## Phosphosites in the hippocampus of mice carrying the PTPσ-binding-deficient TrkC D240A;D242A knock-in versus wild-type littermates (rows 1–173 of 346)

TrkC, encoded by Ntrk3, is the receptor tyrosine kinase for neurotrophin-3. At excitatory synapses, postsynaptic TrkC also binds the presynaptic receptor tyrosine phosphatase PTPσ and helps organize the synapse. The knock-in changes two aspartates in TrkC's first immunoglobulin-like domain to alanine, which abolishes PTPσ binding but leaves neurotrophin-3 binding intact. Whole hippocampal lysates from homozygous knock-in mice and wild-type littermates were compared after phosphopeptide enrichment.

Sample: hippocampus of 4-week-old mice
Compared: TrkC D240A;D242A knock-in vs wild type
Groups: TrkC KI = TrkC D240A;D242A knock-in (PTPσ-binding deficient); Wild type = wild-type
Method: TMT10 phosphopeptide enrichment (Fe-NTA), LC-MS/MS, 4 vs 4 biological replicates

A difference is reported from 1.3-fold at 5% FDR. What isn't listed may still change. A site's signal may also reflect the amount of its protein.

Of 21038 phosphorylation sites tested, 298 were higher and 48 lower in “TrkC KI” than in “Wild type”.

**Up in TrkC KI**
gene	residue	accession	protein	fold_change	same_direction_in
Amph	T336	Q7TQF7	Amphiphysin	2.4-fold	4/4
Ank2	S1722+S1732	Q8C8R3	Ankyrin-2	2.3-fold	4/4
Itpka	S20	Q8R071	Inositol-trisphosphate 3-kinase A	2.2-fold	4/4
Bsn	S241+S245	O88737	Protein bassoon	2.1-fold	4/4
Ank2	S2012	Q8C8R3	Ankyrin-2	2.1-fold	4/4
Cnksr2	S556	Q80YA9	Connector enhancer of kinase suppressor of ras 2	2-fold	4/4
Slc7a2	S645	P18581	Cationic amino acid transporter 2	2-fold	4/4
Gap43	T36+S41	P06837	Neuromodulin	2-fold	4/4
Add1/Add3/Add2	T722+S724	Q9QYC0	Alpha-adducin	1.9-fold	4/4
Bsn	S245+S249	O88737	Protein bassoon	1.9-fold	4/4
Ksr1	S320	Q61097	Kinase suppressor of Ras 1	1.9-fold	4/4
Mical3	S1404	Q8CJ19	[F-actin]-monooxygenase MICAL3	1.9-fold	4/4
Ank2	S944	Q8C8R3	Ankyrin-2	1.9-fold	4/4
Map1a	T1806	Q9QYR6	Microtubule-associated protein 1A	1.9-fold	4/4
U2surp	S85	Q6NV83	U2 snRNP-associated SURP motif-containing protein	1.8-fold	4/4
Shank2	S1238	Q80Z38	SH3 and multiple ankyrin repeat domains protein 2	1.8-fold	4/4
Top2b	S1453+T1458	Q64511	DNA topoisomerase 2-beta	1.8-fold	4/4
Scn3a/Scn1a	S576+S579	A2ASI5	Sodium channel protein type 3 subunit alpha	1.8-fold	4/4
Arhgef17	S906	Q80U35	Rho guanine nucleotide exchange factor 17	1.8-fold	4/4
Agfg1	T177+S181	Q8K2K6	Arf-GAP domain and FG repeat-containing protein 1	1.8-fold	4/4
Tnks1bp1	S214	P58871	182 kDa tankyrase-1-binding protein	1.8-fold	4/4
Tln2	T146	Q71LX4	Talin-2	1.8-fold	4/4
Erc2	T754	Q6PH08	ERC protein 2	1.7-fold	4/4
Gpr158	S1042	Q8C419	Metabotropic glycine receptor	1.7-fold	4/4
Tbc1d10b	T136	Q8BHL3	TBC1 domain family member 10B	1.7-fold	4/4
Sh3pxd2b	S528	A2AAY5	SH3 and PX domain-containing protein 2B	1.7-fold	4/4
Slc12a5	T929	Q91V14	Solute carrier family 12 member 5	1.7-fold	4/4
Syngap1	S836	F6SEU4	Ras/Rap GTPase-activating protein SynGAP	1.7-fold	4/4
Rph3a	T514+S517	P47708	Rabphilin-3A	1.7-fold	4/4
Lrrc7	S1072	Q80TE7	Leucine-rich repeat-containing protein 7	1.7-fold	4/4
Zfyve26/Fam171b	S653	Q5DU37	Zinc finger FYVE domain-containing protein 26	1.7-fold	4/4
Tecpr1	T486	Q80VP0	Tectonin beta-propeller repeat-containing protein 1	1.7-fold	4/4
Dpysl3	S564	Q62188	Dihydropyrimidinase-related protein 3	1.7-fold	4/4
Camkv	T321	Q3UHL1	CaM kinase-like vesicle-associated protein	1.7-fold	4/4
Elfn2	T493	Q68FM6	Protein phosphatase 1 regulatory subunit 29	1.7-fold	4/4
Nav1	T940	Q8CH77	Neuron navigator 1	1.7-fold	4/4
Cep170	S829+T831	Q6A065	Centrosomal protein of 170 kDa	1.7-fold	4/4
Cnksr2	T431	Q80YA9	Connector enhancer of kinase suppressor of ras 2	1.7-fold	4/4
Marcksl1	S101+S104	P28667	MARCKS-related protein	1.7-fold	4/4
Cacna1c	S1881	Q01815	Voltage-dependent L-type calcium channel subunit alpha-1C	1.7-fold	4/4
Lrrc7	T868+S869	Q80TE7	Leucine-rich repeat-containing protein 7	1.6-fold	4/4
Jph4	S222+S226	Q80WT0	Junctophilin-4	1.6-fold	4/4
Rab15	T72	Q8K386	Ras-related protein Rab-15	1.6-fold	4/4
Gsk3b	S9+S25	Q9WV60	Glycogen synthase kinase-3 beta	1.6-fold	4/4
Kcnd3	S592	Q9Z0V1	A-type voltage-gated potassium channel KCND3	1.6-fold	4/4
Adgrb3	T1447	Q80ZF8	Adhesion G protein-coupled receptor B3	1.6-fold	4/4
Cdkl5	S543	Q3UTQ8	Cyclin-dependent kinase-like 5	1.6-fold	4/4
Limd2	S30+S32	Q8BGB5	LIM domain-containing protein 2	1.6-fold	4/4
Abcf2	S354	Q99LE6	ATP-binding cassette sub-family F member 2	1.6-fold	4/4
Tnik	S519	P83510	Traf2 and NCK-interacting protein kinase	1.6-fold	4/4
Stim1	S575	P70302	Stromal interaction molecule 1	1.6-fold	4/4
Pacs1	S493	Q8K212	Phosphofurin acidic cluster sorting protein 1	1.6-fold	4/4
Epb41	S86+S87	P48193	Protein 4.1	1.6-fold	4/4
Rap1gap2	S682	Q5SVL6	Rap1 GTPase-activating protein 2	1.6-fold	4/4
Ccny	S66	Q8BGU5	Cyclin-Y	1.6-fold	4/4
Sipa1l1	S162	Q8C0T5	Signal-induced proliferation-associated 1-like protein 1	1.6-fold	4/4
Syt12	T127	Q920N7	Synaptotagmin-12	1.6-fold	4/4
Grin2b	S1095	Q01097	Glutamate receptor ionotropic, NMDA 2B	1.6-fold	4/4
Smpd3	S292+S299	Q9JJY3	Sphingomyelin phosphodiesterase 3	1.6-fold	4/4
Ank2	S1732	Q8C8R3	Ankyrin-2	1.6-fold	4/4
Map7d2	S346	A2AG50	MAP7 domain-containing protein 2	1.6-fold	4/4
Mark2	S446	Q05512	Serine/threonine-protein kinase MARK2	1.6-fold	4/4
Bltp1	S1320+S1323	A2AAE1	Bridge-like lipid transfer protein family member 1	1.6-fold	4/4
Cdip1	T27	Q9DB75	Cell death-inducing p53-target protein 1	1.6-fold	4/4
Ccdc85a	T262	Q5SP85	Coiled-coil domain-containing protein 85A	1.6-fold	4/4
Bsn	S90	O88737	Protein bassoon	1.5-fold	4/4
Lmtk2	S611+S615	Q3TYD6	Serine/threonine-protein kinase LMTK2	1.5-fold	4/4
Shank2	S1334+S1338	Q80Z38	SH3 and multiple ankyrin repeat domains protein 2	1.5-fold	4/4
Begain	S473+Y476	Q68EF6	Brain-enriched guanylate kinase-associated protein	1.5-fold	4/4
Sptbn1	S2357	Q62261	Spectrin beta chain, non-erythrocytic 1	1.5-fold	4/4
Fam171b	T584	Q14CH0	Protein FAM171B	1.5-fold	4/4
Exoc1	S470+S473	Q8R3S6	Exocyst complex component 1	1.5-fold	4/4
Mast1	S1501	Q9R1L5	Microtubule-associated serine/threonine-protein kinase 1	1.5-fold	4/4
Peak1	S565+S569	Q69Z38	Inactive tyrosine-protein kinase PEAK1	1.5-fold	4/4
Palm	T322	Q9Z0P4	Paralemmin-1	1.5-fold	4/4
Scn2a	S554+S558	B1AWN6	Sodium channel protein type 2 subunit alpha	1.5-fold	4/4
Pdha1	S232	P35486	Pyruvate dehydrogenase E1 component subunit alpha, somatic form, mitochondrial	1.5-fold	4/4
Cherp	S913	Q8CGZ0	Calcium homeostasis endoplasmic reticulum protein	1.5-fold	4/4
Wdr37	S136	Q8CBE3	WD repeat-containing protein 37	1.5-fold	4/4
Map1b	S1293+S1307	P14873	Microtubule-associated protein 1B	1.5-fold	4/4
Plppr2	S330+S334	Q8VCY8	Phospholipid phosphatase-related protein type 2	1.5-fold	4/4
Prickle2	S572	Q80Y24	Prickle-like protein 2	1.5-fold	4/4
Grin2a	S1327	P35436	Glutamate receptor ionotropic, NMDA 2A	1.5-fold	4/4
Synj1	S1147	Q8CHC4	Synaptojanin-1	1.5-fold	4/4
Cacna1e	S873	Q61290	Voltage-dependent R-type calcium channel subunit alpha-1E	1.5-fold	4/4
Aak1	S795	Q3UHJ0	AP2-associated protein kinase 1	1.5-fold	4/4
Psd2	S110	Q6P1I6	PH and SEC7 domain-containing protein 2	1.5-fold	4/4
Srgap3	S858	Q812A2	SLIT-ROBO Rho GTPase-activating protein 3	1.5-fold	4/4
Synj1	T1489	Q8CHC4	Synaptojanin-1	1.5-fold	4/4
Arhgap32	S892	Q811P8	Rho GTPase-activating protein 32	1.5-fold	4/4
Anln	S637	Q8K298	Anillin	1.5-fold	4/4
Tmcc1	S134	Q69ZZ6	Transmembrane and coiled-coil domains protein 1	1.5-fold	4/4
Dlg2	T638	Q91XM9	Disks large homolog 2	1.5-fold	4/4
Trpm7	S1269	Q923J1	Transient receptor potential cation channel subfamily M member 7	1.5-fold	4/4
Scn1a	S1939	A2APX8	Sodium channel protein type 1 subunit alpha	1.5-fold	4/4
Thrap3	S539	Q569Z6	Thyroid hormone receptor-associated protein 3	1.5-fold	4/4
Begain	S473+T478	Q68EF6	Brain-enriched guanylate kinase-associated protein	1.5-fold	4/4
Adgrb1	T1523	Q3UHD1	Adhesion G protein-coupled receptor B1	1.5-fold	4/4
Srcin1	S98	Q9QWI6	SRC kinase signaling inhibitor 1	1.5-fold	4/4
Efr3b	S689	Q6ZQ18	Protein EFR3 homolog B	1.5-fold	4/4
Zdhhc5	S455	Q8VDZ4	Palmitoyltransferase ZDHHC5	1.5-fold	4/4
Daam2/Daam1	S1088	Q80U19	Disheveled-associated activator of morphogenesis 2	1.5-fold	4/4
Kcnd2	S572+S575	Q9Z0V2	A-type voltage-gated potassium channel KCND2	1.5-fold	4/4
Pdha1	T231	P35486	Pyruvate dehydrogenase E1 component subunit alpha, somatic form, mitochondrial	1.5-fold	4/4
Septin5	S327+T336	Q9Z2Q6	Septin-5	1.5-fold	4/4
Arhgap39	S403	P59281	Rho GTPase-activating protein 39	1.5-fold	4/4
Numbl/Numb	S313	O08919	Numb-like protein	1.5-fold	4/4
Arhgap32	S863+S871	Q811P8	Rho GTPase-activating protein 32	1.5-fold	4/4
Ank2	T2556	Q8C8R3	Ankyrin-2	1.5-fold	4/4
Dmxl1	S1283+S1286	Q6PNC0	DmX-like protein 1	1.5-fold	4/4
Cep170b	S490	Q80U49	Centrosomal protein of 170 kDa protein B	1.5-fold	4/4
Shank3	S985	Q4ACU6	SH3 and multiple ankyrin repeat domains protein 3	1.5-fold	4/4
Dnajc6	T590+S595	Q80TZ3	Auxilin	1.5-fold	4/4
Unc5c	T489	O08747	Netrin receptor UNC5C	1.5-fold	4/4
Rab10	T73	P61027	Ras-related protein Rab-10	1.5-fold	4/4
Kcnj10	S370	Q9JM63	ATP-sensitive inward rectifier potassium channel 10	1.5-fold	4/4
Gap43	T47	P06837	Neuromodulin	1.5-fold	4/4
Dmwd	T519	Q08274	Dystrophia myotonica WD repeat-containing protein	1.5-fold	4/4
Exoc1	S473	Q8R3S6	Exocyst complex component 1	1.5-fold	4/4
Luzp1	S261	Q8R4U7	Leucine zipper protein 1	1.5-fold	4/4
Map1b	S1391+S1395+S1401	P14873	Microtubule-associated protein 1B	1.5-fold	4/4
Tmcc2	S427	Q80W04	Transmembrane and coiled-coil domains protein 2	1.5-fold	4/4
Rprd2	S1255	Q6NXI6	Regulation of nuclear pre-mRNA domain-containing protein 2	1.5-fold	4/4
Adcy2	T481	Q80TL1	Adenylate cyclase type 2	1.5-fold	4/4
Arhgap33	S1124	Q80YF9	Rho GTPase-activating protein 33	1.5-fold	4/4

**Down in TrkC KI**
symbol	site	accession	name	fold_change	same_direction_in
Shank3	Y122	Q4ACU6	SH3 and multiple ankyrin repeat domains protein 3	2.2-fold	4/4
Chd7	S2226	A2AJK6	Chromodomain-helicase-DNA-binding protein 7	2.2-fold	4/4
Timm44	S132	O35857	Mitochondrial import inner membrane translocase subunit TIM44	1.7-fold	4/4
Map2	S1800	P20357	Microtubule-associated protein 2	1.7-fold	4/4
Nnat	S56	Q61979	Neuronatin	1.7-fold	4/4
Otud7a	S574+S585	Q8R554	OTU domain-containing protein 7A	1.6-fold	4/4
Chga	S414	P26339	Chromogranin-A	1.6-fold	4/4
Map2	S1796	P20357	Microtubule-associated protein 2	1.6-fold	4/4
Rims1	S1111	Q99NE5	Regulating synaptic membrane exocytosis protein 1	1.5-fold	4/4
Hepacam	S359	Q640R3	Hepatic and glial cell adhesion molecule	1.5-fold	4/4
Rims1	S1102	Q99NE5	Regulating synaptic membrane exocytosis protein 1	1.5-fold	4/4
Tmem38a	S289	Q3TMP8	Trimeric intracellular cation channel type A	1.5-fold	4/4
Cep128	S989	Q8BI22	Centrosomal protein of 128 kDa	1.4-fold	4/4
Camk2a/Camk2b/Camk2g/…	S25	P11798	Calcium/calmodulin-dependent protein kinase type II subunit alpha	1.4-fold	4/4
Cul5	S34	Q9D5V5	Cullin-5	1.4-fold	4/4
Fer	S411	P70451	Tyrosine-protein kinase Fer	1.4-fold	4/4
Slc43a2	S274	Q8CGA3	Large neutral amino acids transporter small subunit 4	1.4-fold	4/4
Add2	S602	Q9QYB8	Beta-adducin	1.4-fold	4/4
Znf532	S1033	Q6NXK2	Zinc finger protein 532	1.4-fold	4/4
Add2	S602+S606	Q9QYB8	Beta-adducin	1.4-fold	4/4
Prrt3	S799	Q6PE13	Proline-rich transmembrane protein 3	1.4-fold	4/4
Otud7a	S585	Q8R554	OTU domain-containing protein 7A	1.4-fold	4/4
Glul	T328	P15105	Glutamine synthetase	1.4-fold	4/4
Epb41l4a	S543	P52963	Band 4.1-like protein 4A	1.4-fold	4/4
Fip1l1	S479+S487	Q9D824	Pre-mRNA 3'-end-processing factor FIP1	1.4-fold	4/4
Syngap1	S1070	F6SEU4	Ras/Rap GTPase-activating protein SynGAP	1.4-fold	4/4
Stox2	S493	Q499E5	Storkhead-box protein 2	1.4-fold	4/4
App	T743	P12023	Amyloid-beta precursor protein	1.4-fold	4/4
Znf622	S145	Q91VY9	Cytoplasmic 60S subunit biogenesis factor ZNF622	1.4-fold	4/4
Dlgap3	S777	Q6PFD5	Disks large-associated protein 3	1.4-fold	4/4
Hnrnpm	S451	Q9D0E1	Heterogeneous nuclear ribonucleoprotein M	1.4-fold	4/4
Ap3b2	S731+S736	Q9JME5	AP-3 complex subunit beta-2	1.4-fold	4/4
Kif1b	S1645	Q60575	Kinesin-like protein KIF1B	1.3-fold	4/4
Kiaa1671	S194	Q8BRV5	Uncharacterized protein KIAA1671	1.3-fold	4/4
Map1a	S991+S1008	Q9QYR6	Microtubule-associated protein 1A	1.3-fold	4/4
Syngap1	S1183	F6SEU4	Ras/Rap GTPase-activating protein SynGAP	1.3-fold	4/4
Cdc42ep4	S140	Q9JM96	Cdc42 effector protein 4	1.3-fold	4/4
Bsn	S1482	O88737	Protein bassoon	1.3-fold	4/4
Psd3	S1000	Q2PFD7	PH and SEC7 domain-containing protein 3	1.3-fold	4/4
Sptbn1	S2168	Q62261	Spectrin beta chain, non-erythrocytic 1	1.3-fold	4/4
Lpin3	S408	Q99PI4	Phosphatidate phosphatase LPIN3	1.3-fold	4/4
Agap2	S656	Q3UHD9	Arf-GAP with GTPase, ANK repeat and PH domain-containing protein 2	1.3-fold	4/4
Sorcs3	S142	Q8VI51	VPS10 domain-containing receptor SorCS3	1.3-fold	4/4
Rabl6	S638	Q5U3K5	Rab-like protein 6	1.3-fold	4/4
Add2	S618	Q9QYB8	Beta-adducin	1.3-fold	4/4
Nectin1	S389	Q9JKF6	Nectin-1	1.3-fold	4/4
Stim2	S650	P83093	Stromal interaction molecule 2	1.3-fold	4/4
Camk2a	S275	P11798	Calcium/calmodulin-dependent protein kinase type II subunit alpha	1.3-fold	4/4

Many of the sites that rise in the knock-in lie on presynaptic and cytoskeletal proteins, including amphiphysin, bassoon, several ankyrin-2 sites, rabphilin-3A and ERC2; ITPKA Ser20 is also among the strongest increases. Among the largest decreases is Shank3 Tyr122, in the linker between its N-terminal domain and ankyrin repeats. All changes are modest, and they are phosphopeptide levels that were not corrected for the amount of each protein in these samples.